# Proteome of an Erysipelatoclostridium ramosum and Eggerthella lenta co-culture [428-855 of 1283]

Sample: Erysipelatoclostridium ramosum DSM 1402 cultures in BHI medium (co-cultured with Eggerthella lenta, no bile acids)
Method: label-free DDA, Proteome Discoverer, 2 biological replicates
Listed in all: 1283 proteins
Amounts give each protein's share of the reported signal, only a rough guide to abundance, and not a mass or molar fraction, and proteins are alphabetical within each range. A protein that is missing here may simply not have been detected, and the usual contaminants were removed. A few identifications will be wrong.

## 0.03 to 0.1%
argH – argininosuccinate lyase
asnB – asparagine synthase (glutamine-hydrolyzing) from Erysipelatoclostridium ramosum
asrA – anaerobic sulfite reductase subunit AsrA
atpG – ATP synthase F1 subunit gamma
cmk – (d)CMP kinase
fsaB_1 – fructose-6-phosphate aldolase
ftsE – cell division ATP-binding protein FtsE
glyS – glycine--tRNA ligase subunit beta
ilvB – biosynthetic-type acetolactate synthase large subunit
mnmG – tRNA uridine-5-carboxymethylaminomethyl(34) synthesis enzyme MnmG
nox – nitroreductase family protein
obg
rpoE – DNA-directed RNA polymerase subunit delta
serS – serine--tRNA ligase
WP_003535241.1 – PTS system mannose/fructose/sorbose family transporter subunit IID
WP_003535868.1 – MoxR family ATPase
WP_003536927.1 – L-aspartate oxidase
WP_003536958.1 – PAS domain-containing protein
WP_003537136.1 – aspartate kinase
WP_003537138.1 – homoserine dehydrogenase
WP_003537292.1 – V-type ATPase subunit
WP_003537293.1 – hypothetical protein
WP_003538040.1 – peptidylprolyl isomerase
WP_003538214.1 – DNA-binding protein
WP_003538266.1 – DUF4479 domain-containing protein
WP_003539066.1 – purine-nucleoside phosphorylase
WP_008791489.1 – flavin reductase
WP_008791498.1 – PTS sugar transporter subunit IIB
WP_008791774.1 – YtxH domain-containing protein
WP_009305863.1 – homoserine dehydrogenase
WP_009306060.1 – molecular chaperone TorD family protein
WP_009306419.1 – ATP-dependent Clp protease ATP-binding subunit
WP_009608111.1 – Asp23/Gls24 family envelope stress response protein
WP_015759832.1 – Sapep family Mn(2+)-dependent dipeptidase from Eggerthella lenta
WP_015760729.1 – 2-oxoglutarate oxidoreductase from Eggerthella lenta
WP_015761450.1 – N(G),N(G)-dimethylarginine dimethylaminohydrolase
yhbY – ribosome assembly RNA-binding protein YhbY

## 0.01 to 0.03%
accB – acetyl-CoA carboxylase biotin carboxyl carrier protein
accC – acetyl-CoA carboxylase biotin carboxylase subunit from Eggerthella lenta
accD – acetyl-CoA carboxylase carboxyl transferase subunit
ade – adenine deaminase
ahbC – 12,18-didecarboxysiroheme deacetylase
alr – alanine racemase
argD – aspartate aminotransferase family protein
aroB – 3-dehydroquinate synthase
aroK – shikimate kinase
asnA – aspartate--ammonia ligase
asrC – sulfite reductase subunit C
atpC – ATP synthase F1 subunit epsilon
atpF – F0F1 ATP synthase subunit B
atpF_2 – V-type ATP synthase subunit F
atpH – F0F1 ATP synthase subunit delta
carB_2 – carbamoyl-phosphate synthase large subunit
clpP – ATP-dependent Clp protease proteolytic subunit
clpX – ATP-dependent Clp protease ATP-binding subunit ClpX from Eggerthella lenta
cobA – uroporphyrinogen-III C-methyltransferase
cysK – cysteine synthase A
cysK – cysteine synthase A from Erysipelatoclostridium ramosum
cysS – cysteine--tRNA ligase
dapA – 4-hydroxy-tetrahydrodipicolinate synthase
dapD – 2,3,4,5-tetrahydropyridine-2,6-dicarboxylate N-acetyltransferase
ddl – D-alanine--D-alanine ligase
def – peptide deformylase
deoB – phosphopentomutase
deoC – deoxyribose-phosphate aldolase
deoD – purine-nucleoside phosphorylase
dmdA – 3-isopropylmalate dehydratase large subunit
dnaJ – molecular chaperone DnaJ
Elen_1325 – 3beta-hydroxysteroid dehydrogenase 2 from Eggerthella lenta
era
ezrA – septation ring formation regulator EzrA
fmt_2 – methionyl-tRNA formyltransferase
folA – dihydrofolate reductase
folD – bifunctional methylenetetrahydrofolate dehydrogenase/methenyltetrahydrofolate cyclohydrolase FolD
fus – elongation factor G
gatC – Asp-tRNA(Asn)/Glu-tRNA(Gln) amidotransferase subunit GatC
glgA – glycogen synthase GlgA
glmU – bifunctional UDP-N-acetylglucosamine diphosphorylase/glucosamine-1-phosphate N-acetyltransferase GlmU
glyA – serine hydroxymethyltransferase from Eggerthella lenta
gpsA – NAD(P)-dependent glycerol-3-phosphate dehydrogenase
grpE – nucleotide exchange factor GrpE from Eggerthella lenta
guaA – glutamine-hydrolyzing GMP synthase from Eggerthella lenta
gyrA – DNA gyrase subunit A from Eggerthella lenta
hflB – ATP-dependent zinc metalloprotease FtsH
hisD – histidinol dehydrogenase
hisI – bifunctional phosphoribosyl-AMP cyclohydrolase/phosphoribosyl-ATP diphosphatase HisIE
hrcA – heat-inducible transcriptional repressor HrcA
hydG – [FeFe] hydrogenase H-cluster radical SAM maturase HydG
ileS – isoleucine--tRNA ligase from Eggerthella lenta
ilvC – ketol-acid reductoisomerase from Eggerthella lenta
infA – translation initiation factor IF-1
ispG – flavodoxin-dependent (E)-4-hydroxy-3-methylbut-2-enyl-diphosphate synthase
ldh – L-lactate dehydrogenase
leuS – leucine--tRNA ligase from Eggerthella lenta
malL_1 – alpha-glucosidase
metF – methylenetetrahydrofolate reductase
mnmA – tRNA 2-thiouridine(34) synthase MnmA from Erysipelatoclostridium ramosum
mnmE – tRNA uridine-5-carboxymethylaminomethyl(34) synthesis GTPase MnmE
moaA – GTP 3',8-cyclase MoaA from Eggerthella lenta
murC – UDP-N-acetylmuramate--L-alanine ligase
mutL – DNA mismatch repair endonuclease MutL
nadA – quinolinate synthase NadA
nagB – glucosamine-6-phosphate deaminase from Eggerthella lenta
nfo – deoxyribonuclease IV from Erysipelatoclostridium ramosum
noc – nucleoid occlusion protein
nrdD – anaerobic ribonucleoside-triphosphate reductase from Erysipelatoclostridium ramosum
nrdG – anaerobic ribonucleoside-triphosphate reductase activating protein
nuoB – NADH-quinone oxidoreductase subunit NuoB
paaK – phenylacetate--CoA ligase
panD – aspartate 1-decarboxylase
parC – DNA topoisomerase IV subunit A
parE – DNA topoisomerase IV subunit B
pepT – peptidase T
pflA – pyruvate formate lyase-activating protein
pheS – phenylalanine--tRNA ligase subunit alpha
pheT – phenylalanine--tRNA ligase subunit beta
polA – DNA polymerase I
proA – glutamate-5-semialdehyde dehydrogenase
proC – pyrroline-5-carboxylate reductase
proS – proline--tRNA ligase from Eggerthella lenta
purB – adenylosuccinate lyase from Erysipelatoclostridium ramosum
purD – phosphoribosylamine--glycine ligase
purF – amidophosphoribosyltransferase from Eggerthella lenta
pyrD – dihydroorotate dehydrogenase
pyrF – orotidine-5'-phosphate decarboxylase
pyrG – CTP synthase
queA – tRNA preQ1(34) S-adenosylmethionine ribosyltransferase-isomerase QueA
rho – transcription termination factor Rho
rlmB – 23S rRNA (guanosine(2251)-2'-O)-methyltransferase RlmB
rlmN – 23S rRNA (adenine(2503)-C(2))-methyltransferase RlmN
rnc – ribonuclease III
rpiB – ribose 5-phosphate isomerase B
rpmF – 50S ribosomal protein L32
rpmI – 50S ribosomal protein L35
rpmJ – 50S ribosomal protein L36
rpsL – 30S ribosomal protein S12 from Eggerthella lenta
ruvX – Holliday junction resolvase RuvX
secA – preprotein translocase subunit SecA from Eggerthella lenta
soj – AAA family ATPase
ssb – single-stranded DNA-binding protein
tgt – tRNA guanosine(34) transglycosylase Tgt
thrS – threonine--tRNA ligase
topA – type I DNA topoisomerase
trpC – indole-3-glycerol phosphate synthase TrpC
tyrS – tyrosine--tRNA ligase from Eggerthella lenta
tyrS – tyrosine--tRNA ligase
valS – valine--tRNA ligase from Erysipelatoclostridium ramosum
WP_003534545.1 – hypothetical protein
WP_003534559.1 – trypsin-like peptidase domain-containing protein
WP_003534800.1 – aminotransferase class I/II-fold pyridoxal phosphate-dependent enzyme
WP_003534828.1 – M24 family metallopeptidase
WP_003534897.1 – glutaredoxin
WP_003535043.1 – ABC transporter ATP-binding protein
WP_003535045.1 – ParB/RepB/Spo0J family partition protein
WP_003535086.1 – deoxyuridine 5'-triphosphate nucleotidohydrolase
WP_003535225.1 – flavodoxin family protein
WP_003535635.1 – N(4)-(beta-N-acetylglucosaminyl)-L-asparaginase
WP_003535961.1 – thioredoxin-dependent thiol peroxidase
WP_003536104.1 – hypothetical protein
WP_003536108.1 – M42 family metallopeptidase
WP_003536136.1 – glycoside hydrolase family 1 protein
WP_003536186.1 – PTS sugar transporter subunit IIB
WP_003536378.1 – type IV pilus twitching motility protein PilT
WP_003536541.1 – 6-phospho-beta-glucosidase
WP_003536565.1 – DivIVA domain-containing protein
WP_003536585.1 – TrkA family potassium uptake protein
WP_003536589.1 – cyclic-di-AMP receptor
WP_003536653.1 – dCMP deaminase family protein
WP_003536859.1 – energy-coupling factor transporter ATPase
WP_003536860.1 – energy-coupling factor transporter ATPase
WP_003536870.1 – hypothetical protein
WP_003536895.1 – glutamate synthase subunit beta
WP_003536973.1 – Cof-type HAD-IIB family hydrolase
WP_003537076.1 – lactonase family protein
WP_003537080.1 – Lrp/AsnC family transcriptional regulator
WP_003537204.1 – glutathione peroxidase
WP_003537465.1 – hypothetical protein
WP_003537485.1 – MBL fold metallo-hydrolase
WP_003537729.1 – hypothetical protein
WP_003538133.1 – glycoside hydrolase family 1 protein
WP_003538140.1 – cold-shock protein
WP_003538145.1 – nitroreductase family protein
WP_003538184.1 – Xaa-Pro peptidase family protein
WP_003538185.1 – Mur ligase domain-containing protein
WP_003538209.1 – response regulator transcription factor
WP_003538219.1 – KH domain-containing protein
WP_003538252.1 – aldose 1-epimerase family protein
WP_003538268.1 – hypothetical protein
WP_003538357.1 – ATP-binding protein
WP_003538366.1 – helix-turn-helix domain-containing protein
WP_003538394.1 – DUF896 domain-containing protein
WP_003538528.1 – ABC transporter ATP-binding protein
WP_003538675.1 – amidophosphoribosyltransferase
WP_003539007.1 – GNAT family N-acetyltransferase
WP_003539046.1 – hypothetical protein
WP_003539210.1 – GntR family transcriptional regulator
WP_003539215.1 – ABC-F family ATP-binding cassette domain-containing protein
WP_003539273.1 – PH domain-containing protein
WP_003539519.1 – family 1 glycosylhydrolase
WP_003539586.1 – acetolactate synthase small subunit
WP_003539612.1 – PHP domain-containing protein
WP_008791115.1 – anaerobic ribonucleoside triphosphate reductase
WP_008791194.1 – aldo/keto reductase
WP_008791264.1 – PTS glucose transporter subunit IIA
WP_008791714.1 – lactate utilization protein
WP_008791715.1 – DJ-1/PfpI family protein
WP_008791777.1 – transporter substrate-binding domain-containing protein
WP_008791897.1 – HD domain-containing protein
WP_008792037.1 – MerR family transcriptional regulator
WP_008792190.1 – phosphoglycerate mutase family protein
WP_008792242.1 – hypothetical protein
WP_008792745.1 – HU family DNA-binding protein
WP_008793020.1 – (deoxy)nucleoside triphosphate pyrophosphohydrolase
WP_009304137.1 – transketolase
WP_009304313.1 – phosphoglycerate dehydrogenase
WP_009304518.1 – DAK2 domain-containing protein
WP_009304618.1 – NADH ubiquinone oxidoreductase
WP_009304620.1 – 4Fe-4S dicluster domain-containing protein
WP_009304755.1 – desulfoferrodoxin
WP_009304761.1 – NifU family protein
WP_009304771.1 – DUF6110 family protein
WP_009305164.1 – YbaB/EbfC family nucleoid-associated protein
WP_009305225.1 – response regulator transcription factor
WP_009305426.1 – hypothetical protein
WP_009305578.1 – KH domain-containing protein
WP_009305662.1 – citrate/2-methylcitrate synthase
WP_009305719.1 – LytTR family DNA-binding domain-containing protein
WP_009305782.1 – universal stress protein
WP_009305828.1 – adenylosuccinate lyase
WP_009306022.1 – ornithine carbamoyltransferase
WP_009306185.1 – Ppx/GppA family phosphatase
WP_009306187.1 – polyprenyl synthetase family protein
WP_009306475.1 – hypothetical protein
WP_009306911.1 – hypothetical protein
WP_009306981.1 – NADH-quinone oxidoreductase subunit C
WP_009307031.1 – YajQ family cyclic di-GMP-binding protein
WP_009307074.1 – DNA-directed RNA polymerase subunit omega
WP_009307148.1 – histidine triad nucleotide-binding protein
WP_009607794.1 – ABC transporter ATP-binding protein
WP_009608513.1 – phosphoenolpyruvate carboxylase
WP_009608591.1 – cytochrome b/b6 domain-containing protein
WP_009608991.1 – Rrf2 family transcriptional regulator
WP_009609359.1 – cytochrome c3 family protein
WP_015759866.1 – pyridoxal phosphate-dependent aminotransferase from Eggerthella lenta
WP_015759893.1 – ABC transporter substrate-binding protein from Eggerthella lenta
WP_015760085.1 – putrescine carbamoyltransferase
WP_015760131.1 – diaminopimelate dehydrogenase from Eggerthella lenta
WP_015760135.1 – amidophosphoribosyltransferase from Eggerthella lenta
WP_015760310.1 – YebC/PmpR family DNA-binding transcriptional regulator
WP_015760408.1 – DUF364 domain-containing protein from Eggerthella lenta
WP_015760512.1 – glutathionylspermidine synthase family protein from Eggerthella lenta
WP_015760638.1 – YfcC family protein from Eggerthella lenta
WP_015760641.1 – nickel-dependent hydrogenase large subunit from Eggerthella lenta
WP_015760935.1 – Lrp/AsnC family transcriptional regulator from Eggerthella lenta
WP_015761104.1 – aconitate hydratase AcnA from Eggerthella lenta
WP_015761196.1 – hypothetical protein
WP_015761366.1 – aspartate kinase
WP_015761456.1 – molybdopterin-dependent oxidoreductase from Eggerthella lenta
WP_015761523.1 – hydantoinase/oxoprolinase family protein from Eggerthella lenta
WP_015761528.1 – phosphoglucosamine mutase from Eggerthella lenta
WP_022007348.1 – Cof-type HAD-IIB family hydrolase
WP_022007974.1 – ABC transporter ATP-binding protein/permease from Erysipelatoclostridium ramosum
WP_029481661.1 – aminopeptidase
WP_035586063.1 – molybdopterin molybdotransferase MoeA from Eggerthella lenta
WP_040434194.1 – prepilin-type N-terminal cleavage/methylation domain-containing protein
WP_049760241.1 – phosphoribosylformylglycinamidine cyclo-ligase
WP_050754557.1 – rubrerythrin family protein from Erysipelatoclostridium ramosum
WP_117582047.1 – ABC transporter ATP-binding protein/permease from Erysipelatoclostridium ramosum
WP_118672295.1 – Fe-S-containing hydro-lyase
WP_197054155.1 – bifunctional phosphoserine phosphatase/homoserine phosphotransferase ThrH from Eggerthella lenta
WP_201899925.1 – O-acetylhomoserine aminocarboxypropyltransferase/cysteine synthase from Erysipelatoclostridium ramosum
WP_201900221.1 – Wzz/FepE/Etk N-terminal domain-containing protein from Erysipelatoclostridium ramosum
WP_201900261.1 – MetQ/NlpA family ABC transporter substrate-binding protein from Erysipelatoclostridium ramosum
WP_201900369.1 – amidohydrolase from Erysipelatoclostridium ramosum
WP_201900441.1 – PTS sugar transporter subunit IIA from Erysipelatoclostridium ramosum
WP_201900498.1 – penicillin-binding protein from Erysipelatoclostridium ramosum
WP_201900508.1 – aldo/keto reductase from Erysipelatoclostridium ramosum
WP_233637944.1 – RluA family pseudouridine synthase from Erysipelatoclostridium ramosum
WP_233637979.1 – DUF134 domain-containing protein from Erysipelatoclostridium ramosum
xpt – xanthine phosphoribosyltransferase
yaaA – S4 domain-containing protein YaaA
yedF – sulfurtransferase-like selenium metabolism protein YedF
yidC – membrane protein insertase YidC from Erysipelatoclostridium ramosum
ywlF – ribose 5-phosphate isomerase B

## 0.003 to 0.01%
carA – carbamoyl phosphate synthase small subunit from Erysipelatoclostridium ramosum
cutC – copper homeostasis protein CutC
dapB – 4-hydroxy-tetrahydrodipicolinate reductase
dapF – diaminopimelate epimerase
dnaA – chromosomal replication initiator protein DnaA
fabH – ketoacyl-ACP synthase III
fdhD – formate dehydrogenase accessory sulfurtransferase FdhD
fsa – fructose-6-phosphate aldolase
ftsA – cell division protein FtsA
fucO – lactaldehyde reductase
galK – galactokinase
glmS – glutamine--fructose-6-phosphate transaminase (isomerizing) from Eggerthella lenta
glyQ – glycine--tRNA ligase subunit alpha
hypB – hydrogenase nickel incorporation protein HypB
lacG – 6-phospho-beta-galactosidase
luxS – S-ribosylhomocysteine lyase
lysA – diaminopimelate decarboxylase
menB – 1,4-dihydroxy-2-naphthoyl-CoA synthase
metAA – homoserine O-succinyltransferase
metG – methionine--tRNA ligase
murB – UDP-N-acetylmuramate dehydrogenase
murD – UDP-N-acetylmuramoyl-L-alanine--D-glutamate ligase
murE – UDP-N-acetylmuramoyl-L-alanyl-D-glutamate--2,6-diaminopimelate ligase from Eggerthella lenta
murG – undecaprenyldiphospho-muramoylpentapeptide beta-N-acetylglucosaminyltransferase
mutM – DNA-formamidopyrimidine glycosylase
mutS – DNA mismatch repair protein MutS from Erysipelatoclostridium ramosum
mutS2 – endonuclease MutS2
nrdR – transcriptional regulator NrdR
obgE
panC – pantoate--beta-alanine ligase
pfp – 6-phosphofructokinase
plsX – phosphate acyltransferase PlsX
prfC – peptide chain release factor 3
pth – aminoacyl-tRNA hydrolase
pyrC – dihydroorotase
pyrK – dihydroorotate dehydrogenase electron transfer subunit
pyrR – bifunctional pyr operon transcriptional regulator/uracil phosphoribosyltransferase PyrR
queF – preQ(1) synthase
rapZ – RNase adapter RapZ
rbfA – 30S ribosome-binding factor RbfA
recR – recombination mediator RecR
rfbD – dTDP-4-dehydrorhamnose reductase from Erysipelatoclostridium ramosum
rnhC – ribonuclease HIII
rny – ribonuclease Y
rpe – ribulose-phosphate 3-epimerase
rsmH – 16S rRNA (cytosine(1402)-N(4))-methyltransferase RsmH
smc – chromosome segregation protein SMC from Erysipelatoclostridium ramosum
srtB – class B sortase
thyA – thymidylate synthase
tmk – dTMP kinase
treP – PTS system trehalose-specific EIIBC component
trmFO – methylenetetrahydrofolate--tRNA-(uracil(54)-C(5))-methyltransferase (FADH(2)-oxidizing) TrmFO
valS – valine--tRNA ligase
WP_003534463.1 – hypothetical protein
WP_003534472.1 – LacI family DNA-binding transcriptional regulator
WP_003534857.1 – ROK family protein
WP_003535073.1 – hypothetical protein
WP_003535081.1 – response regulator transcription factor
WP_003535235.1 – Cof-type HAD-IIB family hydrolase
WP_003535281.1 – saccharopine dehydrogenase family protein
WP_003535476.1 – GNAT family N-acetyltransferase
WP_003536088.1 – ABC transporter ATP-binding protein
WP_003536114.1 – DUF1846 domain-containing protein
WP_003536128.1 – ATP-grasp domain-containing protein
WP_003536269.1 – dUTP diphosphatase
WP_003536643.1 – DUF1836 domain-containing protein
WP_003536677.1 – hypothetical protein
WP_003536743.1 – Asp23/Gls24 family envelope stress response protein
WP_003536781.1 – nicotinate phosphoribosyltransferase
WP_003537074.1 – TIGR00266 family protein
WP_003537149.1 – hypothetical protein
WP_003537356.1 – hypothetical protein
WP_003537544.1 – aldo/keto reductase
WP_003537650.1 – molybdopterin-binding protein
WP_003537798.1 – UPF0223 family protein
WP_003537812.1 – ATP-dependent helicase
WP_003537932.1 – 4Fe-4S dicluster domain-containing protein
WP_003538039.1 – hypothetical protein
WP_003538047.1 – SUF system NifU family Fe-S cluster assembly protein
WP_003538090.1 – HAD family phosphatase
WP_003538178.1 – post-transcriptional regulator
WP_003538244.1 – YlxR family protein
WP_003538362.1 – ACT domain-containing protein
WP_003538396.1 – insulinase family protein
WP_003538554.1 – GNAT family N-acetyltransferase
WP_003538716.1 – Gfo/Idh/MocA family oxidoreductase
WP_003539535.1 – VOC family protein
WP_008791272.1 – chitin disaccharide deacetylase
WP_008791392.1 – class D sortase
WP_008791514.1 – hypothetical protein
WP_008791655.1 – ABC transporter ATP-binding protein/permease
WP_008791890.1 – SufD family Fe-S cluster assembly protein
WP_008792071.1 – Stk1 family PASTA domain-containing Ser/Thr kinase
WP_008792104.1 – PTS transporter subunit EIIB from Erysipelatoclostridium ramosum
WP_008792365.1 – methyltransferase domain-containing protein
WP_008792750.1 – ROK family protein
WP_008792765.1 – cation transporter
WP_008792789.1 – transcriptional regulator
WP_008793068.1 – C40 family peptidase
WP_008793108.1 – aminotransferase class I/II-fold pyridoxal phosphate-dependent enzyme
WP_009008533.1 – anaerobic ribonucleoside-triphosphate reductase
WP_009008735.1 – beta-Ala-His dipeptidase
WP_009299969.1 – Cof-type HAD-IIB family hydrolase
WP_009304186.1 – glutathione S-transferase N-terminal domain-containing protein
WP_009304519.1 – Asp23/Gls24 family envelope stress response protein
WP_009304522.1 – Nif3-like dinuclear metal center hexameric protein
WP_009304599.1 – hydrogenase small subunit
WP_009305197.1 – amidohydrolase family protein
WP_009305214.1 – Xaa-Pro peptidase family protein
WP_009305282.1 – ferredoxin-like protein
WP_009305565.1 – DUF5679 domain-containing protein
WP_009305757.1 – universal stress protein
WP_009306178.1 – threonine synthase
WP_009306265.1 – DUF1846 domain-containing protein
WP_009306489.1 – putrescine carbamoyltransferase
WP_009306549.1 – CpsD/CapB family tyrosine-protein kinase
WP_009306829.1 – MBL fold metallo-hydrolase
WP_009306904.1 – molybdopterin molybdotransferase MoeA
WP_009306983.1 – 4Fe-4S binding protein
WP_009607783.1 – hypothetical protein
WP_009609126.1 – GNAT family N-acetyltransferase
WP_015759836.1 – glutamate decarboxylase from Eggerthella lenta
WP_015759994.1 – 4Fe-4S dicluster domain-containing protein
WP_015760050.1 – NifB/NifX family molybdenum-iron cluster-binding protein from Eggerthella lenta
WP_015760402.1 – rhamnulose-1-phosphate aldolase from Eggerthella lenta
WP_015760734.1 – cupin domain-containing protein
WP_015760892.1 – universal stress protein from Eggerthella lenta
WP_015760929.1 – amidohydrolase from Eggerthella lenta
WP_015760989.1 – trigger factor from Eggerthella lenta
WP_015761431.1 – hypothetical protein from Eggerthella lenta
WP_015761453.1 – iron-containing alcohol dehydrogenase
WP_015761496.1 – PfkB family carbohydrate kinase from Eggerthella lenta
WP_022007747.1 – bifunctional oligoribonuclease/PAP phosphatase NrnA
WP_035585712.1 – UTP--glucose-1-phosphate uridylyltransferase from Eggerthella lenta
WP_201899562.1 – zinc ribbon domain-containing protein from Erysipelatoclostridium ramosum
WP_201899597.1 – glycoside hydrolase family 32 protein from Erysipelatoclostridium ramosum
WP_201899733.1 – glycosyltransferase family 2 protein from Erysipelatoclostridium ramosum
WP_201899969.1 – HAD family hydrolase from Erysipelatoclostridium ramosum
WP_201900087.1 – ATP-grasp domain-containing protein from Erysipelatoclostridium ramosum
WP_201900235.1 – VOC family protein from Erysipelatoclostridium ramosum
WP_201900375.1 – ribonuclease J from Erysipelatoclostridium ramosum
WP_201900427.1 – 1-deoxy-D-xylulose-5-phosphate synthase from Erysipelatoclostridium ramosum
WP_224209094.1 – hypothetical protein from Erysipelatoclostridium ramosum
ychF – redox-regulated ATPase YchF from Eggerthella lenta